Gallus gallus XPNPEP1 (Uncharacterized protein)

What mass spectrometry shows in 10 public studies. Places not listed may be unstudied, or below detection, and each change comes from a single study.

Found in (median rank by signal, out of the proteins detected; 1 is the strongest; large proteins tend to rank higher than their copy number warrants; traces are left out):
midbrain — rank 160 of 5800 (1 study)
bursa of Fabricius (Gallus gallus with Reticuloendotheliosis virus) — rank 410 of 5600 (1 study)
DT40 cells — rank 620 of 5100 (2 studies, 520 to 710)
brain — rank 780 of 6300 (1 study)
skeletal muscle — rank 410 of 1000 (1 study)
chondrogenic micromass culture — rank 1000 of 5900 (1 study)
liver — rank 1000 of 3300 (2 studies, 530 to 1500)
embryonic fibroblasts — rank 1400 of 2300 (1 study)

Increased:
chondrogenic micromass cultures from chicken embryonic limb bud chondroprogenitor cells | day 6 vs day 1 of chondrogenic culture | 1.8× (n=3)

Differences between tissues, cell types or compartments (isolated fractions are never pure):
Gallus gallus embryo cells | migrasomes (collagen) vs cell body | 1.3× lower (n=3)